PTMS – Parathymosin, Sus scrofa [A0A287B883]

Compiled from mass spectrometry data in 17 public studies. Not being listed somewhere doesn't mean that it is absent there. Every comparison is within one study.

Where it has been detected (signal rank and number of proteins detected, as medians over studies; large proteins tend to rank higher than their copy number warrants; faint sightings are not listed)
* endometrium  #160 of 5100 (1 study)
* lung  #230 of 920 (1 study)
* heart left ventricle  #470 of 3500 (1 study)
* fermented sausage (Sus scrofa with Lactococcus lactis)  #350 of 1900 (1 study)
* pancreatic ductal organoids  #1200 of 8300 (1 study)
* liver  #1100 of 5600 (1 study)
* cerebral cortex  #1200 of 4600 (1 study)
* granulosa cells  #1000 of 3100 (1 study)
* caudate nucleus  #1400 of 5100 (1 study)
* anterior pituitary cells  #1800 of 6400 (1 study)
* breast  #1000 of 2200 (1 study)
* skeletal muscle  #1300 of 3000 (1 study)
* pancreas  #1900 of 6500 (2 studies, 1400 to 2400)
* kidney  #1600 of 3300 (1 study)
* pituitary gland  #2400 of 6400 (1 study)

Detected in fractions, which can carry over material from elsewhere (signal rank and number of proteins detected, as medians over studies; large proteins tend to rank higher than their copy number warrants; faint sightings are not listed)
* kidney, cytosol  #180 of 1600 (1 study)
* liver, cytosol  #240 of 1300 (1 study)

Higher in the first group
* skeletal muscle (tibialis cranialis) of 3.5-month-old pigs | Duchenne muscular dystrophy model (DMD exon 52 deletion) vs wild type | 2.2-fold (n=3)

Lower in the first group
* backfat of Ningxiang barrow pigs | 240 days vs 60 days of age | 1.3-fold (n=3)